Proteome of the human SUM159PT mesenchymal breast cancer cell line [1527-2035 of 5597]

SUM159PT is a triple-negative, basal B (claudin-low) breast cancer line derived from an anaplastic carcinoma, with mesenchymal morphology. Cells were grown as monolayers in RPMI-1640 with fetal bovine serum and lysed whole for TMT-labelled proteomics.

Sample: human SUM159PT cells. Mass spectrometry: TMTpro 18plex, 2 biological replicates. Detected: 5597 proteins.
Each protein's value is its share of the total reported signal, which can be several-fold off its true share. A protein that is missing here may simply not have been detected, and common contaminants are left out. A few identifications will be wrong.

1527. PSMB5: 180 ppm
1528. ACAP2: 180 ppm
1529. RPL31: 180 ppm
1530. DPP9: 180 ppm
1531. NCEH1: 180 ppm
1532. NDUFA9: 180 ppm
1533. RMDN1: 180 ppm
1534. CAPZA2: 180 ppm
1535. MDC1: 180 ppm
1536. RPP38: 180 ppm
1537. HMGA1: 180 ppm
1538. SFN: 180 ppm
1539. FBL: 180 ppm
1540. TGFB1I1: 180 ppm
1541. DNAJC8: 180 ppm
1542. RAD23B: 180 ppm
1543. UFD1: 180 ppm
1544. PATL1: 180 ppm
1545. CORO7: 180 ppm
1546. PPP4R1: 180 ppm
1547. TBL2: 180 ppm
1548. KIF13B: 180 ppm
1549. THUMPD1: 180 ppm
1550. RALY: 180 ppm
1551. WDHD1: 180 ppm
1552. IDH3A: 180 ppm
1553. UTP4: 180 ppm
1554. TMEM33: 180 ppm
1555. SH3PXD2B: 180 ppm
1556. MTMR12: 180 ppm
1557. STXBP1: 180 ppm
1558. RTN4: 180 ppm
1559. MARCKS: 180 ppm
1560. PKN2: 180 ppm
1561. HSD17B11: 180 ppm
1562. SACS: 180 ppm
1563. TRNT1: 180 ppm
1564. HLTF: 180 ppm
1565. DNAAF5: 180 ppm
1566. PIK3C2A: 180 ppm
1567. SNRNP70: 180 ppm
1568. MIA3: 180 ppm
1569. MTCH2: 180 ppm
1570. PANK4: 180 ppm
1571. PPP5C: 180 ppm
1572. PRPF3: 180 ppm
1573. SART3: 180 ppm
1574. LEMD3: 180 ppm
1575. BAIAP2L1: 180 ppm
1576. BCAT1: 180 ppm
1577. METAP2: 180 ppm
1578. HEATR3: 180 ppm
1579. FTO: 180 ppm
1580. RFC2: 180 ppm
1581. NIT2: 180 ppm
1582. TTLL12: 180 ppm
1583. PAK1IP1: 180 ppm
1584. UBA3: 180 ppm
1585. CACYBP: 180 ppm
1586. QRICH1: 180 ppm
1587. ACSS2: 180 ppm
1588. SHTN1: 180 ppm
1589. GTF2F1: 180 ppm
1590. PSMD9: 180 ppm
1591. RCN2: 180 ppm
1592. NMT1: 180 ppm
1593. CHD3: 180 ppm
1594. RBM39: 180 ppm
1595. SNRPB: 180 ppm
1596. SPTBN2: 180 ppm
1597. VIPAS39: 180 ppm
1598. TBRG4: 180 ppm
1599. UBE3B: 180 ppm
1600. SLIRP: 180 ppm
1601. ADPGK: 180 ppm
1602. RDH11: 180 ppm
1603. GTF2H4: 180 ppm
1604. SNRPD3: 180 ppm
1605. URB1: 170 ppm
1606. PDK3: 170 ppm
1607. ECI2: 170 ppm
1608. EFL1: 170 ppm
1609. CTSA: 170 ppm
1610. FARSA: 170 ppm
1611. SMARCAD1: 170 ppm
1612. SEC24A: 170 ppm
1613. ATXN2L: 170 ppm
1614. ANXA8: 170 ppm
1615. GNA13: 170 ppm
1616. SDHB: 170 ppm
1617. HPRT1: 170 ppm
1618. GTF2F2: 170 ppm
1619. LPCAT1: 170 ppm
1620. TBC1D5: 170 ppm
1621. TBC1D13: 170 ppm
1622. LYN: 170 ppm
1623. CDKN2AIP: 170 ppm
1624. NEK7: 170 ppm
1625. PHC2: 170 ppm
1626. MICAL2: 170 ppm
1627. GLOD4: 170 ppm
1628. ANKMY2: 170 ppm
1629. BPNT1: 170 ppm
1630. TBC1D9B: 170 ppm
1631. CENPF: 170 ppm
1632. IPO11: 170 ppm
1633. SRI: 170 ppm
1634. NAPG: 170 ppm
1635. ARHGAP17: 170 ppm
1636. CNP: 170 ppm
1637. POP1: 170 ppm
1638. TOR1AIP1: 170 ppm
1639. SRRM1: 170 ppm
1640. CPNE1: 170 ppm
1641. ARPC4: 170 ppm
1642. YWHAB: 170 ppm
1643. AARS2: 170 ppm
1644. CARMIL1: 170 ppm
1645. LRRC47: 170 ppm
1646. RP2: 170 ppm
1647. TSNAX: 170 ppm
1648. PSMB9: 170 ppm
1649. USP39: 170 ppm
1650. RAB34: 170 ppm
1651. MAGOH: 170 ppm
1652. TP53I3: 170 ppm
1653. TRAPPC9: 170 ppm
1654. CRKL: 170 ppm
1655. PGM3: 170 ppm
1656. KIAA1217: 170 ppm
1657. SH3GLB1: 170 ppm
1658. TPD52: 170 ppm
1659. ATP6V0D1: 170 ppm
1660. DYNC1I2: 170 ppm
1661. RASA3: 170 ppm
1662. CPOX: 170 ppm
1663. AGK: 170 ppm
1664. DARS2: 170 ppm
1665. SNRPD2: 170 ppm
1666. RBM17: 170 ppm
1667. CPSF7: 170 ppm
1668. MRPL1: 170 ppm
1669. HMGB3: 170 ppm
1670. RDX: 170 ppm
1671. MFSD10: 170 ppm
1672. RFTN1: 170 ppm
1673. UBE2M: 170 ppm
1674. ANAPC1: 170 ppm
1675. PGM2: 170 ppm
1676. LIMS1: 170 ppm
1677. CAMK2D: 170 ppm
1678. CYP51A1: 170 ppm
1679. NCAPH: 170 ppm
1680. PTPN11: 170 ppm
1681. AARSD1: 170 ppm
1682. WASH2P: 170 ppm
1683. GSR: 170 ppm
1684. ATP5PB: 170 ppm
1685. GDI1: 170 ppm
1686. SF3A2: 170 ppm
1687. GLRX3: 170 ppm
1688. MORC2: 170 ppm
1689. TMEM87A: 160 ppm
1690. PI4K2A: 160 ppm
1691. SMC5: 160 ppm
1692. IFIT5: 160 ppm
1693. SHOC2: 160 ppm
1694. CHP1: 160 ppm
1695. EXOC6B: 160 ppm
1696. TRMT1L: 160 ppm
1697. MPI: 160 ppm
1698. SPCS3: 160 ppm
1699. COG7: 160 ppm
1700. TPM2: 160 ppm
1701. SRSF3: 160 ppm
1702. CYB5R1: 160 ppm
1703. MYO1E: 160 ppm
1704. WDR6: 160 ppm
1705. TELO2: 160 ppm
1706. DNAJC11: 160 ppm
1707. FASTKD5: 160 ppm
1708. NELFCD: 160 ppm
1709. LAMP1: 160 ppm
1710. WFS1: 160 ppm
1711. CFL2: 160 ppm
1712. QDPR: 160 ppm
1713. ZER1: 160 ppm
1714. PLRG1: 160 ppm
1715. TNPO3: 160 ppm
1716. GOLPH3: 160 ppm
1717. MAPRE1: 160 ppm
1718. RAC1: 160 ppm
1719. RAB18: 160 ppm
1720. PLBD2: 160 ppm
1721. UAP1L1: 160 ppm
1722. CEP170: 160 ppm
1723. BCLAF1: 160 ppm
1724. PFDN5: 160 ppm
1725. TOLLIP: 160 ppm
1726. RBM19: 160 ppm
1727. TACC1: 160 ppm
1728. GFUS: 160 ppm
1729. HELLS: 160 ppm
1730. ARAP1: 160 ppm
1731. PUM1: 160 ppm
1732. RBM10: 160 ppm
1733. ARMC10: 160 ppm
1734. BRAT1: 160 ppm
1735. COG3: 160 ppm
1736. UTP6: 160 ppm
1737. MRPL9: 160 ppm
1738. LUC7L3: 160 ppm
1739. COPE: 160 ppm
1740. CSNK2A1: 160 ppm
1741. ERLIN2: 160 ppm
1742. HMOX1: 160 ppm
1743. SNX5: 160 ppm
1744. RNF40: 160 ppm
1745. RBM6: 160 ppm
1746. RPS14: 160 ppm
1747. RAB6A: 160 ppm
1748. RBM27: 160 ppm
1749. RUFY2: 160 ppm
1750. RPS6KA1: 160 ppm
1751. FAM98A: 160 ppm
1752. ATP6V1H: 160 ppm
1753. ACOX3: 160 ppm
1754. PPP2R2A: 160 ppm
1755. LTN1: 160 ppm
1756. NOA1: 160 ppm
1757. STMN1: 160 ppm
1758. SLAIN2: 160 ppm
1759. YWHAG: 160 ppm
1760. PURA: 160 ppm
1761. ERBB2: 160 ppm
1762. CSNK2A2: 160 ppm
1763. SLC16A7: 160 ppm
1764. SMARCA1: 160 ppm
1765. EEF1E1: 160 ppm
1766. MRPL13: 160 ppm
1767. RAP2B: 160 ppm
1768. SPATA20: 160 ppm
1769. GAA: 160 ppm
1770. MYO19: 160 ppm
1771. UBFD1: 160 ppm
1772. STOML2: 160 ppm
1773. HIP1R: 160 ppm
1774. PHAX: 160 ppm
1775. SSBP1: 160 ppm
1776. MRPS22: 160 ppm
1777. UBLCP1: 160 ppm
1778. PTPN14: 160 ppm
1779. SMN1: 160 ppm
1780. SEC13: 160 ppm
1781. METTL3: 160 ppm
1782. H2AX: 160 ppm
1783. CD47: 160 ppm
1784. NAXE: 160 ppm
1785. SRSF9: 160 ppm
1786. ITCH: 160 ppm
1787. VPS41: 160 ppm
1788. RER1: 160 ppm
1789. LIPA: 160 ppm
1790. COL6A2: 160 ppm
1791. NOSIP: 160 ppm
1792. S100A13: 160 ppm
1793. PXN: 160 ppm
1794. ASPSCR1: 160 ppm
1795. KANK2: 160 ppm
1796. STRBP: 160 ppm
1797. SLC12A4: 160 ppm
1798. UBE4A: 160 ppm
1799. DYNC1LI2: 160 ppm
1800. ECHDC1: 160 ppm
1801. VPS13D: 150 ppm
1802. UTP18: 150 ppm
1803. LACTB: 150 ppm
1804. SNTB2: 150 ppm
1805. PURB: 150 ppm
1806. ABCB6: 150 ppm
1807. GNPDA1: 150 ppm
1808. FDXR: 150 ppm
1809. NCAPD3: 150 ppm
1810. SLC16A3: 150 ppm
1811. CCDC22: 150 ppm
1812. MAGT1: 150 ppm
1813. PPP3R1: 150 ppm
1814. EIF2B3: 150 ppm
1815. ERLIN1: 150 ppm
1816. KPNA4: 150 ppm
1817. TOMM34: 150 ppm
1818. POLR1B: 150 ppm
1819. TK1: 150 ppm
1820. STIM1: 150 ppm
1821. SRGAP2: 150 ppm
1822. HTATSF1: 150 ppm
1823. MED24: 150 ppm
1824. EIF2B5: 150 ppm
1825. PSMA5: 150 ppm
1826. CTDSPL2: 150 ppm
1827. YME1L1: 150 ppm
1828. OGFR: 150 ppm
1829. RABGGTA: 150 ppm
1830. MED15: 150 ppm
1831. VPS25: 150 ppm
1832. TFIP11: 150 ppm
1833. GLMN: 150 ppm
1834. IMPDH1: 150 ppm
1835. PSMG2: 150 ppm
1836. ADGRE5: 150 ppm
1837. MSTO1: 150 ppm
1838. CTR9: 150 ppm
1839. MYO1D: 150 ppm
1840. WAPL: 150 ppm
1841. INTS10: 150 ppm
1842. GUSB: 150 ppm
1843. SMARCE1: 150 ppm
1844. FAP: 150 ppm
1845. RBM4: 150 ppm
1846. EXOSC2: 150 ppm
1847. ABCG2: 150 ppm
1848. DHX35: 150 ppm
1849. RAP1B: 150 ppm
1850. POLA1: 150 ppm
1851. MAN2B1: 150 ppm
1852. DOCK1: 150 ppm
1853. TPD52L2: 150 ppm
1854. DCK: 150 ppm
1855. ROCK1: 150 ppm
1856. SYAP1: 150 ppm
1857. TSEN34: 150 ppm
1858. MCCC1: 150 ppm
1859. RXRA: 150 ppm
1860. HDAC1: 150 ppm
1861. RANBP3: 150 ppm
1862. DNAJA2: 150 ppm
1863. LPP: 150 ppm
1864. BAG3: 150 ppm
1865. PRKAG1: 150 ppm
1866. INTS3: 150 ppm
1867. NT5DC1: 150 ppm
1868. WDR11: 150 ppm
1869. RHEB: 150 ppm
1870. TPMT: 150 ppm
1871. GLE1: 150 ppm
1872. AIP: 150 ppm
1873. TFB1M: 150 ppm
1874. MRPL19: 150 ppm
1875. C2CD2: 150 ppm
1876. DOCK5: 150 ppm
1877. KIFBP: 150 ppm
1878. DAP3: 150 ppm
1879. DHRS4: 150 ppm
1880. CNBP: 150 ppm
1881. PCCB: 150 ppm
1882. RPL27A: 150 ppm
1883. TRMT5: 150 ppm
1884. PGLS: 150 ppm
1885. CBFB: 150 ppm
1886. CSNK1A1: 150 ppm
1887. PTK2: 150 ppm
1888. KLC1: 150 ppm
1889. AGO2: 150 ppm
1890. RCOR1: 150 ppm
1891. MRPL4: 150 ppm
1892. MRPL37: 150 ppm
1893. RCC1: 150 ppm
1894. ENAH: 150 ppm
1895. SFXN1: 150 ppm
1896. PYCR1: 150 ppm
1897. PSMD7: 150 ppm
1898. PIGT: 150 ppm
1899. LUC7L: 150 ppm
1900. ACAT2: 150 ppm
1901. RCL1: 150 ppm
1902. DIAPH2: 150 ppm
1903. PHF5A: 150 ppm
1904. CISD2: 150 ppm
1905. FARS2: 150 ppm
1906. PELO: 150 ppm
1907. MYG1: 150 ppm
1908. AFG2A: 150 ppm
1909. YAP1: 150 ppm
1910. PFDN6: 140 ppm
1911. MYCBP2: 140 ppm
1912. LIMCH1: 140 ppm
1913. ANP32E: 140 ppm
1914. RACGAP1: 140 ppm
1915. SVIL: 140 ppm
1916. CTSC: 140 ppm
1917. LUC7L2: 140 ppm
1918. TSC2: 140 ppm
1919. CBX3: 140 ppm
1920. DLST: 140 ppm
1921. PTMA: 140 ppm
1922. ANKRD28: 140 ppm
1923. DAPK3: 140 ppm
1924. NOP9: 140 ppm
1925. CENPB: 140 ppm
1926. VPS13A: 140 ppm
1927. KPNA3: 140 ppm
1928. BDH2: 140 ppm
1929. GATAD2A: 140 ppm
1930. UBE4B: 140 ppm
1931. DNTTIP2: 140 ppm
1932. UTP25: 140 ppm
1933. BPTF: 140 ppm
1934. NMI: 140 ppm
1935. COG2: 140 ppm
1936. SARS2: 140 ppm
1937. INTS6: 140 ppm
1938. PPIC: 140 ppm
1939. NUDCD1: 140 ppm
1940. WRNIP1: 140 ppm
1941. GNE: 140 ppm
1942. NTPCR: 140 ppm
1943. RPL22: 140 ppm
1944. PALS1: 140 ppm
1945. TRA2B: 140 ppm
1946. DCTN4: 140 ppm
1947. WASHC4: 140 ppm
1948. FDFT1: 140 ppm
1949. PEX14: 140 ppm
1950. ERAL1: 140 ppm
1951. RETSAT: 140 ppm
1952. ARID1A: 140 ppm
1953. RAE1: 140 ppm
1954. GATD3B: 140 ppm
1955. GBA1: 140 ppm
1956. MSI2: 140 ppm
1957. IKBKB: 140 ppm
1958. CHMP4B: 140 ppm
1959. HDAC6: 140 ppm
1960. ALDH1B1: 140 ppm
1961. KPNA2: 140 ppm
1962. RHOT1: 140 ppm
1963. SPC25: 140 ppm
1964. CELF1: 140 ppm
1965. PDCD6: 140 ppm
1966. SMC6: 140 ppm
1967. FAM98B: 140 ppm
1968. TMEM161A: 140 ppm
1969. NCOR2: 140 ppm
1970. CDC27: 140 ppm
1971. UNC13B: 140 ppm
1972. HDGFL2: 140 ppm
1973. POLDIP3: 140 ppm
1974. TTC1: 140 ppm
1975. TPCN1: 140 ppm
1976. SAMD9: 140 ppm
1977. ARHGEF10: 140 ppm
1978. KIFAP3: 140 ppm
1979. PPP6R2: 140 ppm
1980. CFDP1: 140 ppm
1981. DNAJB11: 140 ppm
1982. GNS: 140 ppm
1983. NUDT2: 140 ppm
1984. RELCH: 140 ppm
1985. SUMF2: 140 ppm
1986. VPS51: 140 ppm
1987. ACSF3: 140 ppm
1988. LARP7: 140 ppm
1989. ZW10: 140 ppm
1990. TFAM: 140 ppm
1991. RRM2: 140 ppm
1992. PPP1R9B: 140 ppm
1993. SNTB1: 140 ppm
1994. CHID1: 140 ppm
1995. ALDH16A1: 140 ppm
1996. ERMP1: 140 ppm
1997. FBXL18: 140 ppm
1998. SMG1: 140 ppm
1999. PSMD10: 140 ppm
2000. ZC3HAV1: 140 ppm
2001. CDK2: 140 ppm
2002. PHKB: 140 ppm
2003. ARL2: 140 ppm
2004. DNAJC3: 140 ppm
2005. BRD2: 140 ppm
2006. ICAM1: 140 ppm
2007. HEATR5B: 140 ppm
2008. NAA35: 140 ppm
2009. STAT6: 140 ppm
2010. LBR: 140 ppm
2011. BSG: 140 ppm
2012. FHIP2A: 140 ppm
2013. GLB1: 140 ppm
2014. NADK2: 140 ppm
2015. CTTN: 140 ppm
2016. ARHGAP5: 140 ppm
2017. YWHAH: 140 ppm
2018. RSF1: 140 ppm
2019. NUDT5: 140 ppm
2020. DRAP1: 140 ppm
2021. AUP1: 140 ppm
2022. SBF1: 140 ppm
2023. GATAD2B: 140 ppm
2024. STRIP1: 140 ppm
2025. DCTD: 140 ppm
2026. REEP5: 140 ppm
2027. CD109: 140 ppm
2028. DCTN3: 140 ppm
2029. UBA5: 140 ppm
2030. UBXN7: 140 ppm
2031. RAB2A: 140 ppm
2032. SCFD2: 140 ppm
2033. CIAO1: 140 ppm
2034. CDC23: 140 ppm
2035. PTPRE: 140 ppm